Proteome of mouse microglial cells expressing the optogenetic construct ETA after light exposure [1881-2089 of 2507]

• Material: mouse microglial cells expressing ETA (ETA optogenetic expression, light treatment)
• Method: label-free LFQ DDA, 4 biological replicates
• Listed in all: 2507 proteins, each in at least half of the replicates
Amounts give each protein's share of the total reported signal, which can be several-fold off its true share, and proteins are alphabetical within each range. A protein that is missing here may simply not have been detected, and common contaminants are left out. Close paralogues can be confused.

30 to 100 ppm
Gene	Name
Abcb1b/Abcb1a	ATP-dependent translocase ABCB1
Acaca	Acetyl-CoA carboxylase 1
Acap2	Arf-GAP with coiled-coil, ANK repeat and PH domain-containing protein 2
Acsl3	Fatty acid CoA ligase Acsl3
Adck1	AarF domain-containing protein kinase 1
Adss1	Adenylosuccinate synthetase isozyme 1
Ago2	Protein argonaute-2
Aldh3a2	Aldehyde dehydrogenase family 3 member A2
Amdhd2	N-acetylglucosamine-6-phosphate deacetylase
Ap2s1	AP-2 complex subunit sigma
Apbb1ip	Amyloid beta A4 precursor protein-binding family B member 1-interacting protein
Arap1	Arf-GAP with Rho-GAP domain, ANK repeat and PH domain-containing protein 1
Arhgap45	Rho GTPase-activating protein 45
Arl8a	ADP-ribosylation factor-like protein 8A
Ascc3	Activating signal cointegrator 1 complex subunit 3
Atad2	ATPase family AAA domain-containing protein 2
Atg3	Ubiquitin-like-conjugating enzyme ATG3
Atl2	Atlastin-2
Birc6	Dual E2 ubiquitin-conjugating enzyme/E3 ubiquitin-protein ligase BIRC6
Bola2	BolA-like protein 2
Casp8	Caspase-8
Cast	Calpastatin
Ccnt1	Cyclin-T1
Cd14	Monocyte differentiation antigen CD14
Cdc73	Parafibromin
Cdk18	Cyclin-dependent kinase 18
Chmp3	Charged multivesicular body protein 3
Clasp1	CLIP-associating protein 1
Clybl	Citramalyl-CoA lyase, mitochondrial
Cops4	COP9 signalosome complex subunit 4
Coro7	Coronin-7
Cox15	Heme A synthase COX15
Cpne1	Copine-1
Ctnnd1	Catenin delta-1
Cyp11a1	Cholesterol side-chain cleavage enzyme, mitochondrial
Dcaf8	DDB1- and CUL4-associated factor 8
Dcps	m7GpppX diphosphatase
Ddx50	ATP-dependent RNA helicase DDX50
Dennd10	DENN domain-containing protein 10
Dgkz	Diacylglycerol kinase zeta
Dhx30	ATP-dependent RNA helicase DHX30
Dhx36	ATP-dependent DNA/RNA helicase DHX36
Dnajc8	DnaJ homolog subfamily C member 8
Dnmt3a	DNA (cytosine-5)-methyltransferase 3A
Dock11	Dedicator of cytokinesis protein 11
Dock7	Dedicator of cytokinesis protein 7
Dpf2	Zinc finger protein ubi-d4
Eef1akmt4	EEF1A lysine methyltransferase 4
Eloa	Elongin-A
Erlin2	Erlin-2
Etfb	Electron transfer flavoprotein subunit beta
Ewsr1	RNA-binding protein EWS
Exosc1	Exosome complex component CSL4
Exosc4	Exosome complex component RRP41
Ezh2	Histone-lysine N-methyltransferase EZH2
Fcgr1	High affinity immunoglobulin gamma Fc receptor I
Flot1	Flotillin-1
Flot2	Flotillin-2
Fmnl3	Formin-like protein 3
Fmr1	Fragile X messenger ribonucleoprotein 1
Fsaf1	40S small subunit processome assembly factor 1
Fv4	MLV-related proviral Env polyprotein
Galm	Galactose mutarotase
Gclc	Glutamate--cysteine ligase catalytic subunit
Get4	Golgi to ER traffic protein 4 homolog
Gmfb	Glia maturation factor beta
Gmppb	Mannose-1-phosphate guanylyltransferase catalytic subunit beta
Gmpr	GMP reductase 1
Gnaq	Guanine nucleotide-binding protein G(q) subunit alpha
Gnas	Guanine nucleotide-binding protein G(s) subunit alpha isoforms short
Gns	N-acetylglucosamine-6-sulfatase
Gpx1	Glutathione peroxidase 1
Grpel1	GrpE protein homolog 1, mitochondrial
Gsk3b	Glycogen synthase kinase-3 beta
Gstz1	Maleylacetoacetate isomerase
Hdhd2	Haloacid dehalogenase-like hydrolase domain-containing protein 2
Hibch	3-hydroxyisobutyryl-CoA hydrolase, mitochondrial
Hip1	Huntingtin-interacting protein 1
Hsd17b11	Estradiol 17-beta-dehydrogenase 11
Hsdl1	Inactive hydroxysteroid dehydrogenase-like protein 1
Imp4	U3 small nucleolar ribonucleoprotein protein IMP4
Inf2	Inverted formin-2
Itga5	Integrin alpha-5
Iws1	Protein IWS1 homolog
Kat7	Histone acetyltransferase KAT7
Kri1	Protein KRI1 homolog
Lactb2	Endoribonuclease LACTB2
Lgals3bp	Galectin-3-binding protein
Lrp1	Prolow-density lipoprotein receptor-related protein 1
Lrrc40	Leucine-rich repeat-containing protein 40
Lrrc47	Leucine-rich repeat-containing protein 47
Lrrfip1	Leucine-rich repeat flightless-interacting protein 1
Ltn1	E3 ubiquitin-protein ligase listerin
Maip1	m-AAA protease-interacting protein 1, mitochondrial
Man1b1	Endoplasmic reticulum mannosyl-oligosaccharide 1,2-alpha-mannosidase
Map3k20	Mitogen-activated protein kinase kinase kinase 20
Map4	Microtubule-associated protein 4
Map4k1	Mitogen-activated protein kinase kinase kinase kinase 1
Map4k4/Mink1/Tnik	Mitogen-activated protein kinase kinase kinase kinase 4
Mapk3	Mitogen-activated protein kinase 3
Mat2b	Methionine adenosyltransferase 2 subunit beta
Memo1	Protein MEMO1
Morf4l2	Mortality factor 4-like protein 2
Mpeg1	Macrophage-expressed gene 1 protein
Mrpl40	Large ribosomal subunit protein mL40
Mrps23	Small ribosomal subunit protein mS23
Mrps27	Small ribosomal subunit protein mS27
Mrps30	Large ribosomal subunit protein mL65
Mtarc2	Mitochondrial amidoxime reducing component 2
Mthfd2	Bifunctional methylenetetrahydrofolate dehydrogenase/cyclohydrolase, mitochondrial
Myadm	Myeloid-associated differentiation marker
Ncoa5	Nuclear receptor coactivator 5
Ndrg1	Protein NDRG1
Nol12	Nucleolar protein 12
Nom1	Nucleolar MIF4G domain-containing protein 1
Nos2	Nitric oxide synthase, inducible
Nrde2	Nuclear exosome regulator NRDE2
Nrp2	Neuropilin-2
Nudt14	Uridine diphosphate glucose pyrophosphatase NUDT14
Nup85	Nuclear pore complex protein Nup85
Odr4	Protein odr-4 homolog
Ogt	UDP-N-acetylglucosamine--peptide N-acetylglucosaminyltransferase 110 kDa subunit
Osbp	Oxysterol-binding protein 1
Otulin	Ubiquitin thioesterase otulin
Paf1	RNA polymerase II-associated factor 1 homolog
Parp2	Poly [ADP-ribose] polymerase 2
Parp9	Protein mono-ADP-ribosyltransferase PARP9
Pcyox1	Prenylcysteine oxidase 1
Pdap1	28 kDa heat- and acid-stable phosphoprotein
Pde12	2',5'-phosphodiesterase 12
Pdia5	Protein disulfide-isomerase A5
Peds1	Plasmanylethanolamine desaturase 1
Phax	Phosphorylated adapter RNA export protein
Phpt1	14 kDa phosphohistidine phosphatase
Pin1	Peptidyl-prolyl cis-trans isomerase NIMA-interacting 1
Pkn1	Serine/threonine-protein kinase N1
Poglut1	Protein O-glucosyltransferase 1
Pold3	DNA polymerase delta subunit 3
Poldip3	Polymerase delta-interacting protein 3
Polr1a	DNA-directed RNA polymerase I subunit RPA1
Polr1f	DNA-directed RNA polymerase I subunit RPA43
Polr2a	DNA-directed RNA polymerase II subunit RPB1
Ppm1b	Protein phosphatase 1B
Ppme1	Protein phosphatase methylesterase 1
Prkacb	cAMP-dependent protein kinase catalytic subunit beta
Psmg3	Proteasome assembly chaperone 3
Psmg4	Proteasome assembly chaperone 4
Ptpn11	Tyrosine-protein phosphatase non-receptor type 11
Rap1gds1	Rap1 GTPase-GDP dissociation stimulator 1
Rap2b	Ras-related protein Rap-2b
Rbm19	Probable RNA-binding protein 19
Rfc3	Replication factor C subunit 3
Rhog	Rho-related GTP-binding protein RhoG
Rhot1	Mitochondrial Rho GTPase 1
Rigi	Antiviral innate immune response receptor RIG-I
RO60	RNA-binding protein Ro60
Rps6ka5	Ribosomal protein S6 kinase alpha-5
Rraga	Ras-related GTP-binding protein A
Rsu1	Ras suppressor protein 1
Rtf1	RNA polymerase-associated protein RTF1 homolog
Safb2	Scaffold attachment factor B2
Sarnp	SAP domain-containing ribonucleoprotein
Sbno1	Protein strawberry notch homolog 1
Sbno2	Protein strawberry notch homolog 2
Scfd1	Sec1 family domain-containing protein 1
Scly	Selenocysteine lyase
Sdhb	Succinate dehydrogenase [ubiquinone] iron-sulfur subunit, mitochondrial
Sec11c	Signal peptidase complex catalytic subunit SEC11C
Sec24a	Protein transport protein Sec24A
Selenbp1/Selenbp2	Methanethiol oxidase
Serpinb8	Serpin B8
Snap47	Synaptosomal-associated protein 47
Snrpa	U1 small nuclear ribonucleoprotein A
Snw1	SNW domain-containing protein 1
Snx6	Sorting nexin-6
Sptlc2	Serine palmitoyltransferase 2
Sqstm1	Sequestosome-1
Stat3	Signal transducer and activator of transcription 3
Stk10	Serine/threonine-protein kinase 10
Stk38	Serine/threonine-protein kinase 38
Strn	Striatin
Suclg2	Succinate--CoA ligase [GDP-forming] subunit beta, mitochondrial
Supt6h	Transcription elongation factor SPT6
Tap2	Antigen peptide transporter 2
Tbcd	Tubulin-specific chaperone D
Tefm	Transcription elongation factor, mitochondrial
Tex30	Testis-expressed protein 30
Tfip11	Tuftelin-interacting protein 11
Thumpd1	THUMP domain-containing protein 1
Thumpd3	tRNA (guanine(6)-N(2))-methyltransferase THUMP3
Timm50	Mitochondrial import inner membrane translocase subunit TIM50
Tjp2	Tight junction protein 2
Tlr2	Toll-like receptor 2
Tomm34	Mitochondrial import receptor subunit TOM34
Trmt1	tRNA (guanine(26)-N(2))-dimethyltransferase
Trmt2a	tRNA (uracil-5-)-methyltransferase homolog A
Ttc33	Tetratricopeptide repeat protein 33
Tyms	Thymidylate synthase
Ube2q1	Ubiquitin-conjugating enzyme E2 Q1
Utp25	U3 small nucleolar RNA-associated protein 25 homolog
Vamp3	Vesicle-associated membrane protein 3
Vasp	Vasodilator-stimulated phosphoprotein
Vps36	Vacuolar protein-sorting-associated protein 36
Vps4b	Vacuolar protein sorting-associated protein 4B
Wdhd1	WD repeat and HMG-box DNA-binding protein 1
Wdr74	WD repeat-containing protein 74
Xrn1	5'-3' exoribonuclease 1
Ybx3	Y-box-binding protein 3
Zc3h11a	Zinc finger CCCH domain-containing protein 11A